== Bos taurus INHA Inhibin alpha chain ==

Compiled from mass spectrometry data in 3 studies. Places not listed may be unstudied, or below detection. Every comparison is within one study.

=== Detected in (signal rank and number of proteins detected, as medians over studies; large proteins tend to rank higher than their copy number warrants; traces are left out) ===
  cumulus cells; rank 640 of 2100 (1 study)
  testis; rank 1500 of 4400 (1 study)
  blastocyst; rank 1500 of 2300 (1 study)